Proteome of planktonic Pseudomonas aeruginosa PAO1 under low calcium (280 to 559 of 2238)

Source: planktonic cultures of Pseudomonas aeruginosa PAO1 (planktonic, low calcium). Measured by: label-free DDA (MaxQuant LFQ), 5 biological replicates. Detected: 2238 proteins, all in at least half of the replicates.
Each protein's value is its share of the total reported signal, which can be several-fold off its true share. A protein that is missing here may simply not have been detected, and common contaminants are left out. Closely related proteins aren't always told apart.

Rank	Symbol	Protein	Abundance (%)
280	clpX	ATP-dependent Clp protease ATP-binding subunit ClpX	0.041
281	pepA	Cytosol aminopeptidase	0.041
282	PA0128	Protein YjdM	0.041
283	PA0962	Probable dna-binding stress protein	0.041
284	PA3611	Secreted protein	0.04
285	ppiD	Periplasmic chaperone PpiD	0.04
286	mexA	Multidrug resistance protein MexA	0.04
287	surA	Chaperone SurA	0.04
288	trxB1	Thioredoxin reductase	0.039
289	secA	Protein translocase subunit SecA	0.039
290	PA1011	Outer membrane protein assembly factor BamC	0.039
291	glmM	Phosphoglucosamine mutase	0.039
292	pilJ	Protein PilJ	0.039
293	PA1339	Amino acid ABC transporter ATP binding protein	0.039
294	leuS	Leucine--tRNA ligase	0.039
295	alaS	Alanine--tRNA ligase	0.039
296	pilG	Protein PilG	0.039
297	glnS	Glutamine--tRNA ligase	0.039
298	opr86	Outer membrane protein assembly factor BamA	0.038
299	spuD	Putrescine-binding periplasmic protein SpuD	0.038
300	glnK	Nitrogen regulatory protein P-II 2	0.038
301	secF	Protein translocase subunit SecF	0.038
302	deaD	ATP-dependent RNA helicase DeaD	0.038
303	valS	Valine--tRNA ligase	0.038
304	lepA	Elongation factor 4	0.037
305	tyrS2	Tyrosine--tRNA ligase 2	0.037
306	argS	Arginine--tRNA ligase	0.037
307	fimV	Motility hub protein FimV	0.037
308	PA4753	Probable RNA-binding protein PA4753	0.037
309	metF	Methylenetetrahydrofolate reductase	0.036
310	thrS	Threonine--tRNA ligase	0.036
311	purL	Phosphoribosylformylglycinamidine synthase	0.036
312	asd	Aspartate-semialdehyde dehydrogenase	0.036
313	hemB	Delta-aminolevulinic acid dehydratase	0.036
314	purH	Bifunctional purine biosynthesis protein PurH	0.036
315	pyrH	Uridylate kinase	0.036
316	hflK	Protein HflK	0.035
317	bamD	Outer membrane protein assembly factor BamD	0.035
318	phaF	Polyhydroxyalkanoate synthesis protein PhaF	0.035
319	oprB	Porin B	0.035
320	ilvI	Acetolactate synthase	0.035
321	PA3641	Probable amino acid permease	0.035
322	rsfS	Ribosomal silencing factor RsfS	0.034
323	hslU	ATP-dependent protease ATPase subunit HslU	0.034
324	gpmI	2,3-bisphosphoglycerate-independent phosphoglycerate mutase	0.034
325	PA5505	Probable TonB-dependent receptor	0.034
326	davT	5-aminovalerate aminotransferase DavT	0.034
327	tatA	Sec-independent protein translocase protein TatA	0.034
328	cysB	Transcriptional regulator CysB	0.034
329	tolQ	Tol-Pal system protein TolQ	0.034
330	pheS	Phenylalanine--tRNA ligase alpha subunit	0.034
331	edd	Phosphogluconate dehydratase	0.034
332	PA2953	Electron transfer flavoprotein-ubiquinone oxidoreductase	0.034
333	PA3187	Probable ATP-binding component of ABC transporter	0.033
334	gyrB	DNA gyrase subunit B	0.033
335	tpiA	Triosephosphate isomerase	0.033
336	exaC	NAD+ dependent aldehyde dehydrogenase ExaC	0.033
337	pctC	Methyl-accepting chemotaxis protein PctC	0.033
338	PA4645	Probable purine/pyrimidine phosphoribosyl transferase	0.033
339	PA1464	Probable purine-binding chemotaxis protein	0.033
340	galU	UTP--glucose-1-phosphate uridylyltransferase	0.033
341	fbp	Fructose-1,6-bisphosphatase class 1	0.032
342	PA4423	Penicillin-binding protein activator	0.032
343	glyQ	Glycine--tRNA ligase alpha subunit	0.032
344	map	Methionine aminopeptidase	0.032
345	hisS	Histidine--tRNA ligase	0.032
346	PA5245	Glyoxalase	0.032
347	glmU	Bifunctional protein GlmU	0.032
348	leuC	3-isopropylmalate dehydratase large subunit	0.032
349	fadB	Fatty acid oxidation complex subunit alpha	0.032
350	hisA	1-(5-phosphoribosyl)-5-[(5-phosphoribosylamino)methylideneamino] imidazole-4-carboxamide isomerase	0.032
351	ccoN1	cytochrome-c oxidase	0.032
352	mqo1	Probable malate:quinone oxidoreductase 1	0.031
353	tolB	Tol-Pal system protein TolB	0.031
354	purF	Amidophosphoribosyltransferase	0.031
355	PA0277	Peptidase M48 domain-containing protein	0.031
356	PA1171	Probable transglycolase	0.031
357	wbpE	UDP-2-acetamido-2-deoxy-3-oxo-D-glucuronate aminotransferase	0.031
358	serS	Serine--tRNA ligase	0.031
359	atpE	ATP synthase subunit c	0.031
360	spoOJ	Probable chromosome-partitioning protein ParB	0.031
361	PA4632	Peptidase M48 domain-containing protein	0.031
362	yidC	Membrane protein insertase YidC	0.031
363	gatB	Aspartyl/glutamyl-tRNA(Asn/Gln) amidotransferase subunit B	0.031
364	algC	Phosphomannomutase/phosphoglucomutase	0.031
365	metG	Methionine--tRNA ligase	0.03
366	pyrE	Orotate phosphoribosyltransferase	0.03
367	ffh	Signal recognition particle protein	0.03
368	lptD	LPS-assembly protein LptD	0.03
369	ggt	Glutathione hydrolase proenzyme	0.03
370	sthA	Soluble pyridine nucleotide transhydrogenase	0.03
371	PA3286	Beta-ketodecanoyl-[acyl-carrier-protein] synthase	0.03
372	oprC	Copper transport outer membrane porin OprC	0.03
373	ileS	Isoleucine--tRNA ligase	0.03
374	glcB	Malate synthase G	0.03
375	PA0165	Nucleoside-binding outer membrane protein	0.03
376	glnA	Glutamine synthetase	0.03
377	nadE	NH(3)-dependent NAD(+) synthetase	0.029
378	PA4701	Aminoglycoside phosphotransferase domain-containing protein	0.029
379	PA5139	Solute-binding protein family 3/N-terminal domain-containing protein	0.029
380	PA2800	VacJ family lipoprotein	0.029
381	pilO	Type IV pilus inner membrane component PilO	0.029
382	PA4907	Probable short-chain dehydrogenase	0.029
383	gltX	Glutamate--tRNA ligase	0.029
384	bamE	Outer membrane protein assembly factor BamE	0.029
385	ilvH	Acetolactate synthase small subunit	0.029
386	PA5130	Rhodanese domain-containing protein	0.029
387	fadA	3-ketoacyl-CoA thiolase	0.028
388	PA4430	Cytochrome b	0.028
389	PA5528	Tim44-like domain-containing protein	0.028
390	dcd	dCTP deaminase	0.028
391	proA	Gamma-glutamyl phosphate reductase	0.028
392	prfB	Peptide chain release factor 2	0.028
393	folD	Bifunctional protein FolD	0.028
394	PA3931	Methionine ABC transporter substrate-binding protein	0.028
395	thrC	Threonine synthase	0.028
396	ftsA	Cell division protein FtsA	0.028
397	dapB	4-hydroxy-tetrahydrodipicolinate reductase	0.028
398	algP	Transcriptional regulatory protein AlgP	0.028
399	PA3836	ABC transporter substrate-binding protein	0.028
400	purE	N5-carboxyaminoimidazole ribonucleotide mutase	0.027
401	PA1767	Inactive transglutaminase fused to 7 transmembrane helices	0.027
402	nqrA	Na(+)-translocating NADH-quinone reductase subunit A	0.027
403	mucD	Probable periplasmic serine endoprotease DegP-like	0.027
404	nusB	Transcription antitermination protein NusB	0.027
405	PA5076	Probable binding protein component of ABC transporter	0.027
406	pilP	Type IV pilus inner membrane component PilP	0.027
407	ilvD	Dihydroxy-acid dehydratase	0.027
408	pvdA	L-ornithine N(5)-monooxygenase	0.027
409	dnaJ	Chaperone protein DnaJ	0.027
410	coaD	Phosphopantetheine adenylyltransferase	0.027
411	argB	Acetylglutamate kinase	0.027
412	imm2	Pyocin-S2 immunity protein	0.027
413	nuoB	NADH-quinone oxidoreductase subunit B	0.027
414	PA3716	WG repeat-containing protein	0.026
415	dut	Deoxyuridine 5'-triphosphate nucleotidohydrolase	0.026
416	nuoI	NADH-quinone oxidoreductase subunit I	0.026
417	PA1579	Uncharacterized protein PA1579	0.026
418	PA0317	D-2-hydroxyglutarate dehydrogenase	0.026
419	purU1	Formyltetrahydrofolate deformylase	0.026
420	pilM	Type IV pilus inner membrane component PilM	0.026
421	PA0537	LemA family protein	0.026
422	PA1341	Amino acid ABC transporter membrane protein	0.026
423	kdsA	2-dehydro-3-deoxyphosphooctonate aldolase	0.026
424	ribB	3,4-dihydroxy-2-butanone 4-phosphate synthase	0.026
425	thiG	Thiazole synthase	0.026
426	ispB	Octaprenyl diphosphate synthase	0.026
427	mqo2	Probable malate:quinone oxidoreductase 2	0.025
428	erpA	Iron-sulfur cluster insertion protein ErpA	0.025
429	serC	Phosphoserine aminotransferase	0.025
430	PA4642	Aminopeptidase	0.025
431	ppnP	Pyrimidine/purine nucleoside phosphorylase	0.025
432	gap	Glyceraldehyde-3-phosphate dehydrogenase	0.025
433	upp	Uracil phosphoribosyltransferase	0.025
434	PA0758	HDOD domain-containing protein	0.025
435	nfuA	Fe/S biogenesis protein NfuA	0.025
436	leuD	3-isopropylmalate dehydratase small subunit	0.025
437	argJ	Arginine biosynthesis bifunctional protein ArgJ	0.025
438	PA0938	Chain-length determining protein	0.025
439	PA0020	LysM domain-containing protein	0.025
440	PA2204	Probable binding protein component of ABC transporter	0.024
441	PA2983	Probable tolQ-type transport protein	0.024
442	PA0833	OmpA-like domain-containing protein	0.024
443	trpS	Tryptophan--tRNA ligase	0.024
444	katA	Catalase A	0.024
445	PA4463	Ribosome hibernation promoting factor	0.024
446	ftsH	ATP-dependent zinc metalloprotease FtsH	0.024
447	spdH	Spermidine dehydrogenase, SpdH	0.024
448	PA4644	Cupin fold metalloprotein WbuC cupin domain-containing protein	0.024
449	PA3731	PspA/IM30 family protein	0.024
450	PA3435	Uncharacterized protein PA3435	0.024
451	cysP	Thiosulfate-binding protein	0.024
452	PA3729	Flotillin family protein	0.024
453	der	GTPase Der	0.024
454	rnk	Nucleoside diphosphate kinase regulator	0.024
455	hom	Homoserine dehydrogenase	0.024
456	leuB	3-isopropylmalate dehydrogenase	0.023
457	PA2453	Lipoprotein YgdI/YgdR-like SH3-like domain-containing protein	0.023
458	PA0506	3-methylmercaptopropionyl-CoA dehydrogenase	0.023
459	nuoC	NADH-quinone oxidoreductase subunit C/D	0.023
460	PA4960	Phosphoserine phosphatase	0.023
461	PA4461	Lipopolysaccharide export system ATP-binding protein LptB	0.023
462	PA0950	Arsenate reductase	0.023
463	lon	Lon protease	0.023
464	bioB	Biotin synthase	0.023
465	murC	UDP-N-acetylmuramate--L-alanine ligase	0.023
466	tssB1	Type VI secretion system sheath protein TssB1	0.023
467	rimP	Ribosome maturation factor RimP	0.023
468	nuoF	NADH-quinone oxidoreductase subunit F	0.023
469	rluB	Ribosomal large subunit pseudouridine synthase B	0.023
470	PA0047	Lipoprotein	0.023
471	PA1458	Chemotaxis protein CheA	0.022
472	hisZ	ATP phosphoribosyltransferase regulatory subunit	0.022
473	fadD1	Long-chain-fatty-acid--CoA ligase	0.022
474	PA3675	DUF4197 domain-containing protein	0.022
475	PA4317	Transmembrane protein	0.022
476	ribD	Riboflavin biosynthesis protein RibD	0.022
477	PA2575	Nitroreductase domain-containing protein	0.022
478	pilN	Type IV pilus inner membrane component PilN	0.022
479	oprM	Outer membrane protein OprM	0.022
480	glmS	Glutamine--fructose-6-phosphate aminotransferase [isomerizing]	0.022
481	rpe	Ribulose-phosphate 3-epimerase	0.022
482	tssC1	Type VI secretion system sheath protein TssC1	0.022
483	PA4558	Peptidyl-prolyl cis-trans isomerase	0.022
484	PA3302	MaoC-like domain-containing protein	0.022
485	cpoB	Cell division coordinator CpoB	0.022
486	PA0359	Multidrug transporter	0.022
487	gloA1	Lactoylglutathione lyase	0.022
488	phhB	Pterin-4-alpha-carbinolamine dehydratase	0.021
489	PA1340	Glutamate/aspartate import permease protein GltK	0.021
490	mliC	Membrane-bound lysozyme inhibitor of C-type lysozyme	0.021
491	argH	Argininosuccinate lyase	0.021
492	PA2582	ProQ/FinO domain-containing protein	0.021
493	rhlB	ATP-dependent RNA helicase RhlB	0.021
494	PA0388	DUF4426 domain-containing protein	0.021
495	PA2854	L,D-TPase catalytic domain-containing protein	0.021
496	PA1127	Probable oxidoreductase	0.021
497	PA4739	Osmotically-inducible protein Y	0.021
498	hldE	Bifunctional protein HldE	0.021
499	PA5217	Probable binding protein component of ABC iron transporter PA5217	0.021
500	rmlC	dTDP-4-dehydrorhamnose 3,5-epimerase	0.021
501	PA2735	site-specific DNA-methyltransferase (adenine-specific)	0.021
502	pyrF	Orotidine 5'-phosphate decarboxylase	0.021
503	cysD	Sulfate adenylyltransferase subunit 2	0.021
504	cbpD	Chitin-binding protein CbpD	0.021
505	panB2	3-methyl-2-oxobutanoate hydroxymethyltransferase 2	0.021
506	pyrC'	Dihydroorotase-like protein	0.021
507	hisG	ATP phosphoribosyltransferase	0.02
508	PA1750	Phospho-2-dehydro-3-deoxyheptonate aldolase	0.02
509	rimO	Ribosomal protein uS12 methylthiotransferase RimO	0.02
510	obg	GTPase Obg	0.02
511	pmpR	Transcriptional regulatory protein PmpR	0.02
512	PA4322	AAA+ ATPase domain-containing protein	0.02
513	wbpG	LPS biosynthesis protein WbpG	0.02
514	wbpD	UDP-2-acetamido-3-amino-2,3-dideoxy-D-glucuronate N-acetyltransferase	0.02
515	PA3785	Copper chaperone PCu(A)C	0.02
516	PA2044	Cysteine protease	0.02
517	pilF	Type IV pilus assembly protein PilF	0.02
518	PA0900	Topoisomerase II	0.02
519	topA	DNA topoisomerase 1	0.02
520	csrA	Translational regulator CsrA	0.02
521	PA4022	Probable aldehyde dehydrogenase	0.02
522	rapA	RNA polymerase-associated protein RapA	0.019
523	rmlA	Glucose-1-phosphate thymidylyltransferase	0.019
524	trpB	Tryptophan synthase beta chain	0.019
525	sstT	Serine/threonine transporter SstT	0.019
526	cysS	Cysteine--tRNA ligase	0.019
527	argC	N-acetyl-gamma-glutamyl-phosphate reductase	0.019
528	kdsD	Arabinose 5-phosphate isomerase KdsD	0.019
529	PA4853	Putative Fis-like DNA-binding protein	0.019
530	PA5312	Probable aldehyde dehydrogenase	0.019
531	crc	Catabolite repression control protein	0.019
532	PA3349	Probable chemotaxis protein	0.019
533	astB	N-succinylarginine dihydrolase	0.019
534	dnaA	Chromosomal replication initiator protein DnaA	0.019
535	purK	N5-carboxyaminoimidazole ribonucleotide synthase	0.019
536	PA1807	ABC-type dipeptide transporter	0.019
537	lepB	Signal peptidase I	0.019
538	xpt	Xanthine phosphoribosyltransferase	0.019
539	PA1768	Retropepsin-like aspartic endopeptidase domain-containing protein	0.019
540	spuC	Putrescine--pyruvate aminotransferase	0.019
541	PA3295	Probable HIT family protein	0.019
542	PA4735	DUF748 domain-containing protein	0.019
543	gmk	Guanylate kinase	0.019
544	clpB	Chaperone protein ClpB	0.019
545	ohr	Organic hydroperoxide resistance protein	0.019
546	PA5134	Probable carboxyl-terminal protease	0.019
547	PA0542	DUF1090 domain-containing protein	0.018
548	PA0961	Probable cold-shock protein	0.018
549	ubiG	Ubiquinone biosynthesis O-methyltransferase	0.018
550	nuoE	NADH-quinone oxidoreductase subunit E	0.018
551	fleQ	Transcriptional regulator FleQ	0.018
552	PA2973	Probable peptidase	0.018
553	pyrC	Dihydroorotase	0.018
554	pctB	Methyl-accepting chemotaxis protein PctB	0.018
555	PA4606	CstA N-terminal domain-containing protein	0.018
556	rpiA	Ribose-5-phosphate isomerase A	0.018
557	PA5146	AsmA domain-containing protein	0.018
558	mexC	Resistance-Nodulation-Cell Division (RND) multidrug efflux membrane fusion protein MexC	0.018
559	PA3046	DUF469 domain-containing protein	0.018